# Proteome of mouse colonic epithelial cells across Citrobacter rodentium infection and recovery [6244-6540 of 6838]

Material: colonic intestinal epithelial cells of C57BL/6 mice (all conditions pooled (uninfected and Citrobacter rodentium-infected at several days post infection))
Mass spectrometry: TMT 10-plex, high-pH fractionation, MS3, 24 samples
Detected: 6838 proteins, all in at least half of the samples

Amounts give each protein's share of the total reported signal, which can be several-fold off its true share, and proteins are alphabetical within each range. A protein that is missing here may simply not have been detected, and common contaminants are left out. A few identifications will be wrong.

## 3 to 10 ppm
Aagab, Alpha- and gamma-adaptin-binding protein p34 [Q8R2R3]
Abhd17a, Alpha/beta hydrolase domain-containing protein 17A [Q99JW1]
Abitram, Protein Abitram [Q80ZQ9]
Adat2, tRNA-specific adenosine deaminase 2 [Q6P6J0]
Adck2, Uncharacterized aarF domain-containing protein kinase 2 [Q6NSR3]
Adcy9, Adenylate cyclase type 9 [P51830]
Aif1, Allograft inflammatory factor 1 [O70200]
Ambp, Protein AMBP [Q07456]
Ammecr1l, AMMECR1-like protein [Q8JZZ6]
Ankrd52, Serine/threonine-protein phosphatase 6 regulatory ankyrin repeat subunit C [Q8BTI7]
Ap1s3, AP-1 complex subunit sigma-3 [Q7TN05]
Arhgap39, Rho GTPase-activating protein 39 [P59281]
Arhgef3, Rho guanine nucleotide exchange factor 3 [Q91X46]
Arhgef37, Rho guanine nucleotide exchange factor 37 [A1IGU4]
Arl14ep, ARL14 effector protein [Q8BIX3]
Arl3, ADP-ribosylation factor-like protein 3 [Q9WUL7]
Armcx3, Armadillo repeat-containing X-linked protein 3 [Q8BHS6]
Arnt, Aryl hydrocarbon receptor nuclear translocator [P53762]
Arsk, Arylsulfatase K [Q9D2L1]
Atp6v0c, V-type proton ATPase 16 kDa proteolipid subunit c [P63082]
Atrn, Attractin [Q9WU60]
Atxn3, Ataxin-3 [Q9CVD2]
Azi2, 5-azacytidine-induced protein 2 [Q9QYP6]
B4gat1, Beta-1,4-glucuronyltransferase 1 [Q8BWP8]
Bcl2l2, Bcl-2-like protein 2 [P70345]
Bicra, BRD4-interacting chromatin-remodeling complex-associated protein [F8VPZ9]
Birc2, Baculoviral IAP repeat-containing protein 2 [Q62210]
Btc, Probetacellulin [Q05928]
C1qa, Complement C1q subcomponent subunit A [P98086]
Cadps2, Calcium-dependent secretion activator 2 [Q8BYR5]
Card10, Caspase recruitment domain-containing protein 10 [P58660]
Casp9, Caspase-9 [Q8C3Q9]
Ccny, Cyclin-Y [Q8BGU5]
Cd48, CD48 antigen [P18181]
Cebpa, CCAAT/enhancer-binding protein alpha [P53566]
Cenpq, Centromere protein Q [Q9CPQ5]
Cenpu, Centromere protein U [Q8C4M7]
Cep120, Centrosomal protein of 120 kDa [Q7TSG1]
Ces1c, Carboxylesterase 1C [P23953]
Cfap20, Cilia- and flagella-associated protein 20 [Q8BTU1]
Chaf1a, Chromatin assembly factor 1 subunit A [Q9QWF0]
Chtf18, Chromosome transmission fidelity protein 18 homolog [Q8BIW9]
Cln3, Battenin [Q61124]
Cma1, Chymase [P21844]
Cnot8, CCR4-NOT transcription complex subunit 8 [Q9D8X5]
Col4a2, Collagen alpha-2(IV) chain [P08122]
Cript, Cysteine-rich PDZ-binding protein [O70333]
Ctu1, Cytoplasmic tRNA 2-thiolation protein 1 [Q99J10]
Cyb5r4, Cytochrome b5 reductase 4 [Q3TDX8]
Cyp4v2, Cytochrome P450 4V2 [Q9DBW0]
Ddx55, ATP-dependent RNA helicase DDX55 [Q6ZPL9]
Derl2, Derlin-2 [Q8BNI4]
Dgkq, Diacylglycerol kinase theta [Q6P5E8]
Dhps, Deoxyhypusine synthase [Q3TXU5]
Dhx57, Putative ATP-dependent RNA helicase DHX57 [Q6P5D3]
Dmtn, Dematin [Q9WV69]
Dnajc25, DnaJ homolog subfamily C member 25 [A2ALW5]
Dnajc30, DnaJ homolog subfamily C member 30, mitochondrial [P59041]
Dnph1, 5-hydroxymethyl-dUMP N-hydrolase [Q80VJ3]
Dohh, Deoxyhypusine hydroxylase [Q99LN9]
Dph1, 2-(3-amino-3-carboxypropyl)histidine synthase subunit 1 [Q5NCQ5]
Dph2, 2-(3-amino-3-carboxypropyl)histidine synthase subunit 2 [Q9CR25]
Dusp23, Dual specificity protein phosphatase 23 [Q6NT99]
Ecm1, Extracellular matrix protein 1 [Q61508]
Eif1ad, Probable RNA-binding protein EIF1AD [Q3THJ3]
Eif4ebp3, Eukaryotic translation initiation factor 4E-binding protein 3 [Q80VV3]
Elmo2, Engulfment and cell motility protein 2 [Q8BHL5]
Ercc6l, DNA excision repair protein ERCC-6-like [Q8BHK9]
Eri3, ERI1 exoribonuclease 3 [Q8C460]
Esco1, N-acetyltransferase ESCO1 [Q69Z69]
Ess2, Splicing factor ESS-2 homolog [O70279]
Ezh1, Histone-lysine N-methyltransferase EZH1 [P70351]
Far2, Fatty acyl-CoA reductase 2 [Q7TNT2]
Fastkd5, FAST kinase domain-containing protein 5, mitochondrial [Q7TMV3]
Fbxl15, F-box/LRR-repeat protein 15 [Q91W61]
Fbxo25, F-box only protein 25 [Q9D2Y6]
Fbxo28, F-box only protein 28 [Q8BIG4]
Fez2, Fasciculation and elongation protein zeta-2 [Q6TYB5]
Fgd3, FYVE, RhoGEF and PH domain-containing protein 3 [O88842]
Foxk2, Forkhead box protein K2 [Q3UCQ1]
Frs2, Fibroblast growth factor receptor substrate 2 [Q8C180]
Fut11, GDP-fucose protein O-fucosyltransferase 4 [Q8BHC9]
Gab2, GRB2-associated-binding protein 2 [Q9Z1S8]
Gcnt4, Beta-1,3-galactosyl-O-glycosyl-glycoprotein beta-1,6-N-acetylglucosaminyltransferase 4 [E9Q649]
Gins3, DNA replication complex GINS protein PSF3 [Q9CY94]
Gjb1, Gap junction beta-1 protein [P28230]
Gon7, EKC/KEOPS complex subunit GON7 [P0C8B4]
Gpam, Glycerol-3-phosphate acyltransferase 1, mitochondrial [Q61586]
Gpatch2, G patch domain-containing protein 2 [Q7TQC7]
Gpr180, Integral membrane protein GPR180 [Q8BPS4]
Gtpbp6, Putative GTP-binding protein 6 [Q3U6U5]
Hpcal4, Hippocalcin-like protein 4 [Q8BGZ1]
Hrh1, Histamine H1 receptor [P70174]
Hsd17b13, 17-beta-hydroxysteroid dehydrogenase 13 [Q8VCR2]
Hykk, Hydroxylysine kinase [Q5U5V2]
Igfbp7, Insulin-like growth factor-binding protein 7 [Q61581]
Il16, Pro-interleukin-16 [O54824]
Ing3, Inhibitor of growth protein 3 [Q8VEK6]
Ipo8, Importin-8 [Q7TMY7]
Jmjd6, Bifunctional arginine demethylase and lysyl-hydroxylase JMJD6 [Q9ERI5]
Kat14, Cysteine-rich protein 2-binding protein [Q8CID0]
Kazn, Kazrin [Q69ZS8]
Kif23, Kinesin-like protein KIF23 [E9Q5G3]
Kit, Mast/stem cell growth factor receptor Kit [P05532]
Kmt2b, Histone-lysine N-methyltransferase 2B [O08550]
Kmt5b, Histone-lysine N-methyltransferase KMT5B [Q3U8K7]
Krcc1, Lysine-rich coiled-coil protein 1 [Q99JT5]
Lage3, EKC/KEOPS complex subunit Lage3 [Q9CR70]
Lbh, Protein LBH [Q9CX60]
Ldlrap1, Low density lipoprotein receptor adapter protein 1 [Q8C142]
Lhfpl2, LHFPL tetraspan subfamily member 2 protein [Q8BGA2]
Lpar1, Lysophosphatidic acid receptor 1 [P61793]
Lrp10, Low-density lipoprotein receptor-related protein 10 [Q7TQH7]
Maged1, Melanoma-associated antigen D1 [Q9QYH6]
Map3k11, Mitogen-activated protein kinase kinase kinase 11 [Q80XI6]
Map3k20, Mitogen-activated protein kinase kinase kinase 20 [Q9ESL4]
Mcrip2, MAPK regulated corepressor interacting protein 2 [Q9CQB2]
Med26, Mediator of RNA polymerase II transcription subunit 26 [Q7TN02]
Mettl16, RNA N(6)-adenosine-methyltransferase METTL16 [Q9CQG2]
Mfsd2a, Sodium-dependent lysophosphatidylcholine symporter 1 [Q9DA75]
Mgrn1, E3 ubiquitin-protein ligase MGRN1 [Q9D074]
Mmp14, Matrix metalloproteinase-14 [P53690]
Mmp9, Matrix metalloproteinase-9 [P41245]
Mocos, Molybdenum cofactor sulfurase [Q14CH1]
Mogat2, 2-acylglycerol O-acyltransferase 2 [Q80W94]
Mpzl3, Myelin protein zero-like protein 3 [Q3V3F6]
Msln, Mesothelin [Q61468]
Mt3, Metallothionein-3 [P28184]
Mtmr10, Myotubularin-related protein 10 [Q7TPM9]
Myo7a, Unconventional myosin-VIIa [P97479]
Naa16, N-alpha-acetyltransferase 16, NatA auxiliary subunit [Q9DBB4]
Naip5, Baculoviral IAP repeat-containing protein 1e [Q9R016]
Ncapd3, Condensin-2 complex subunit D3 [Q6ZQK0]
Ncaph2, Condensin-2 complex subunit H2 [Q8BSP2]
Ncf2, Neutrophil cytosol factor 2 [O70145]
Nek6, Serine/threonine-protein kinase Nek6 [Q9ES70]
Nepro, Nucleolus and neural progenitor protein [Q8R2U2]
Nfat5, Nuclear factor of activated T-cells 5 [Q9WV30]
Nfx1, Transcriptional repressor NF-X1 [B1AY10]
Ngrn, Neugrin [Q99KS2]
Nlrp1b, NACHT, LRR and PYD domains-containing protein 1b allele 2 [A1Z198]
Noc4l, Nucleolar complex protein 4 homolog [Q8BHY2]
Nol12, Nucleolar protein 12 [Q8BG17]
Nol3, Nucleolar protein 3 [Q9D1X0]
Nt5c3b, 7-methylguanosine phosphate-specific 5'-nucleotidase [Q3UFY7]
Ntmt1, N-terminal Xaa-Pro-Lys N-methyltransferase 1 [Q8R2U4]
Nudt14, Uridine diphosphate glucose pyrophosphatase NUDT14 [Q9D142]
Odf2, Outer dense fiber protein 2 [A3KGV1]
Orc3, Origin recognition complex subunit 3 [Q9JK30]
Osbpl1a, Oxysterol-binding protein-related protein 1 [Q91XL9]
Pagr1a, PAXIP1-associated glutamate-rich protein 1A [Q99L02]
Pdzk1ip1, PDZK1-interacting protein 1 [Q9CQH0]
Pex12, Peroxisome assembly protein 12 [Q8VC48]
Pgm2l1, Glucose 1,6-bisphosphate synthase [Q8CAA7]
Pheta1, Sesquipedalian-1 [Q8BH49]
Phf1, PHD finger protein 1 [Q9Z1B8]
Phf11, PHD finger protein 11 [A6H5X4]
Phf20l1, PHD finger protein 20-like protein 1 [Q8CCJ9]
Pigl, N-acetylglucosaminyl-phosphatidylinositol de-N-acetylase [Q5SX19]
Pih1d1, PIH1 domain-containing protein 1 [Q9CQJ2]
Pik3ca, Phosphatidylinositol 4,5-bisphosphate 3-kinase catalytic subunit alpha isoform [P42337]
Plce1, 1-phosphatidylinositol 4,5-bisphosphate phosphodiesterase epsilon-1 [Q8K4S1]
Plekhb2, Pleckstrin homology domain-containing family B member 2 [Q9QZC7]
Plin2, Perilipin-2 [P43883]
Pola2, DNA polymerase alpha subunit B [P33611]
Polr2k, DNA-directed RNA polymerases I, II, and III subunit RPABC4 [Q63871]
Polr3c, DNA-directed RNA polymerase III subunit RPC3 [Q9D483]
Pomgnt2, Protein O-linked-mannose beta-1,4-N-acetylglucosaminyltransferase 2 [Q8BW41]
Prc1, Protein regulator of cytokinesis 1 [Q99K43]
Prkag2, 5'-AMP-activated protein kinase subunit gamma-2 [Q91WG5]
Prmt3, Protein arginine N-methyltransferase 3 [Q922H1]
Psd4, PH and SEC7 domain-containing protein 4 [Q8BLR5]
Psmg4, Proteasome assembly chaperone 4 [P0C7N9]
Ptprn2, Receptor-type tyrosine-protein phosphatase N2 [P80560]
Pyhin1, Pyrin and HIN domain-containing protein 1 [Q8BV49]
Pyroxd1, Pyridine nucleotide-disulfide oxidoreductase domain-containing protein 1 [Q3TMV7]
R3hcc1l, Coiled-coil domain-containing protein R3HCC1L [Q8BJM3]
Rab28, Ras-related protein Rab-28 [Q99KL7]
Rarres2, Retinoic acid receptor responder protein 2 [Q9DD06]
Rbfox2, RNA binding protein fox-1 homolog 2 [Q8BP71]
Rbm45, RNA-binding protein 45 [Q8BHN5]
Rbp4, Retinol-binding protein 4 [Q00724]
Rfx5, DNA-binding protein Rfx5 [Q9JL61]
Riok1, Serine/threonine-protein kinase RIO1 [Q922Q2]
Ripk2, Receptor-interacting serine/threonine-protein kinase 2 [P58801]
Rlim, E3 ubiquitin-protein ligase RLIM [Q9WTV7]
Rnf167, E3 ubiquitin-protein ligase RNF167 [Q91XF4]
Rnf220, E3 ubiquitin-protein ligase Rnf220 [Q6PDX6]
Rps6kb2, Ribosomal protein S6 kinase beta-2 [Q9Z1M4]
Rpusd2, Pseudouridylate synthase RPUSD2 [Q149F1]
Rpusd4, Pseudouridylate synthase RPUSD4, mitochondrial [Q9CWX4]
Rrp36, Ribosomal RNA processing protein 36 homolog [Q3UFY0]
Rspry1, RING finger and SPRY domain-containing protein 1 [Q8BVR6]
Rsrp1, Arginine/serine-rich protein 1 [Q3UC65]
Rusc1, AP-4 complex accessory subunit RUSC1 [Q8BG26]
Rxylt1, Ribitol-5-phosphate xylosyltransferase 1 [Q8VDX6]
Selenop, Selenoprotein P [P70274]
Sema3c, Semaphorin-3C [Q62181]
Sema6d, Semaphorin-6D [Q76KF0]
Senp6, Sentrin-specific protease 6 [Q6P7W0]
Serf2, Small EDRK-rich factor 2 [P84102]
Setd7, Histone-lysine N-methyltransferase SETD7 [Q8VHL1]
Sft2d3, Vesicle transport protein SFT2C [Q9CSV6]
Sik3, Serine/threonine-protein kinase SIK3 [Q6P4S6]
Sin3b, Paired amphipathic helix protein Sin3b [Q62141]
Sirt6, NAD-dependent protein deacylase sirtuin-6 [P59941]
Slc25a29, Mitochondrial basic amino acids transporter [Q8BL03]
Slc25a45, Solute carrier family 25 member 45 [Q8CFJ7]
Slc43a1, Large neutral amino acids transporter small subunit 3 [Q8BSM7]
Slc43a2, Large neutral amino acids transporter small subunit 4 [Q8CGA3]
Slc5a9, Sodium/glucose cotransporter 4 [Q8VDT1]
Smg5, Nonsense-mediated mRNA decay factor SMG5 [Q6ZPY2]
Smyd2, N-lysine methyltransferase SMYD2 [Q8R5A0]
Snap47, Synaptosomal-associated protein 47 [Q8R570]
Snx25, Sorting nexin-25 [Q3ZT31]
Srfbp1, Serum response factor-binding protein 1 [Q9CZ91]
Srp19, Signal recognition particle 19 kDa protein [Q9D7A6]
Stard3, StAR-related lipid transfer protein 3 [Q61542]
Stard3nl, STARD3 N-terminal-like protein [Q9DCI3]
Sumf1, Formylglycine-generating enzyme [Q8R0F3]
Supt20h, Transcription factor SPT20 homolog [Q7TT00]
Syt7, Synaptotagmin-7 [Q9R0N7]
Taf2, Transcription initiation factor TFIID subunit 2 [Q8C176]
Taf5l, TAF5-like RNA polymerase II p300/CBP-associated factor-associated factor 65 kDa subunit 5L [Q91WQ5]
Taf6l, TAF6-like RNA polymerase II p300/CBP-associated factor-associated factor 65 kDa subunit 6L [Q8R2K4]
Taf9b, Transcription initiation factor TFIID subunit 9B [Q6NZA9]
Tepsin, AP-4 complex accessory subunit Tepsin [Q3U3N6]
Tet2, Methylcytosine dioxygenase TET2 [Q4JK59]
Tet3, Methylcytosine dioxygenase TET3 [Q8BG87]
Tfb2m, Dimethyladenosine transferase 2, mitochondrial [Q3TL26]
Tfe3, Transcription factor E3 [Q64092]
Tgfbrap1, Transforming growth factor-beta receptor-associated protein 1 [Q3UR70]
Tlk2, Serine/threonine-protein kinase tousled-like 2 [O55047]
Tm4sf20, Transmembrane 4 L6 family member 20 [Q9CQY8]
Tmco4, Transmembrane and coiled-coil domain-containing protein 4 [Q91WU4]
Tmem177, Transmembrane protein 177 [Q8BPE4]
Tmem186, Transmembrane protein 186 [Q9CR76]
Trpm6, Transient receptor potential cation channel subfamily M member 6 [Q8CIR4]
Trpm7, Transient receptor potential cation channel subfamily M member 7 [Q923J1]
Trub1, Pseudouridylate synthase TRUB1 [Q8C0D0]
Ttc14, Tetratricopeptide repeat protein 14 [Q9CSP9]
Ttc27, Tetratricopeptide repeat protein 27 [Q8CD92]
Ttc5, Tetratricopeptide repeat protein 5 [Q99LG4]
Tuba8, Tubulin alpha-8 chain [Q9JJZ2]
Tusc2, Tumor suppressor candidate 2 [Q9WVF8]
Ube2b, Ubiquitin-conjugating enzyme E2 B [P63147]
Urah, 5-hydroxyisourate hydrolase [Q9CRB3]
Usp38, Ubiquitin carboxyl-terminal hydrolase 38 [Q8BW70]
Usp40, Ubiquitin carboxyl-terminal hydrolase 40 [Q8BWR4]
Vezt, Vezatin [Q3ZK22]
Vps8, Vacuolar protein sorting-associated protein 8 homolog [Q0P5W1]
Wdr24, GATOR2 complex protein WDR24 [Q8CFJ9]
Wdr4, tRNA (guanine-N(7)-)-methyltransferase non-catalytic subunit WDR4 [Q9EP82]
Wdr70, WD repeat-containing protein 70 [Q3TWF6]
Wdr81, WD repeat-containing protein 81 [Q5ND34]
Whr1, Winged helix repair factor 1 [Q9JHN8]
Xaf1, XIAP-associated factor 1 [Q5NBU8]
Xpc, DNA repair protein complementing XP-C cells homolog [P51612]
Zc3h3, Zinc finger CCCH domain-containing protein 3 [Q8CHP0]
Zcchc17, Zinc finger CCHC domain-containing protein 17 [Q9ESX4]
Zdhhc6, Palmitoyltransferase ZDHHC6 [Q9CPV7]
Znf318, Zinc finger protein 318 [Q99PP2]
Znf346, Zinc finger protein 346 [Q9R0B7]
Zrsr2, U2 small nuclear ribonucleoprotein auxiliary factor 35 kDa subunit-related protein 2 [Q62377]

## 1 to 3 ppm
Ap4m1, AP-4 complex subunit mu-1 [Q9JKC7]
Bcl9, B-cell CLL/lymphoma 9 protein [Q9D219]
Cdk18, Cyclin-dependent kinase 18 [Q04899]
Cfi, Complement factor I [Q61129]
Cideb, Lipid transferase CIDEB [O70303]
Col14a1, Collagen alpha-1(XIV) chain [Q80X19]
Fabp4, Fatty acid-binding protein, adipocyte [P04117]
Fcf1, rRNA-processing protein FCF1 homolog [Q9CTH6]
Homer2, Homer protein homolog 2 [Q9QWW1]
Hoxa13, Homeobox protein Hox-A13 [Q62424]
Igf1r, Insulin-like growth factor 1 receptor [Q60751]
Lrrk1, Leucine-rich repeat serine/threonine-protein kinase 1 [Q3UHC2]
Lsm1, U6 snRNA-associated Sm-like protein LSm1 [Q8VC85]
Mfsd9, Major facilitator superfamily domain-containing protein 9 [Q8C0T7]
Ndufaf6, NADH dehydrogenase (ubiquinone) complex I, assembly factor 6 [A2AIL4]
Pex11a, Peroxisomal membrane protein 11A [Q9Z211]
Pip4k2b, Phosphatidylinositol 5-phosphate 4-kinase type-2 beta [Q80XI4]
Plekhj1, Pleckstrin homology domain-containing family J member 1 [Q9D240]
Pon1, Serum paraoxonase/arylesterase 1 [P52430]
Prg2, Bone marrow proteoglycan [Q61878]
Q5XFZ0, UPF0711 protein C18orf21 homolog
Rbm12b2, RNA-binding protein 12B-B [Q66JV4]
Rfng, Beta-1,3-N-acetylglucosaminyltransferase radical fringe [O09009]
Rhbdd1, Rhomboid-related protein 4 [Q8BHC7]
Sdhaf3, Succinate dehydrogenase assembly factor 3, mitochondrial [Q8BQU3]
Slbp, Histone RNA hairpin-binding protein [P97440]
Supt7l, STAGA complex 65 subunit gamma [Q9CZV5]
Tlcd4, TLC domain-containing protein 4 [Q8CGF5]
Trip13, Pachytene checkpoint protein 2 homolog [Q3UA06]
Usp20, Ubiquitin carboxyl-terminal hydrolase 20 [Q8C6M1]
Vangl1, Vang-like protein 1 [Q80Z96]
Ypel5, Protein yippee-like 5 [P62700]
Zmym3, Zinc finger MYM-type protein 3 [Q9JLM4]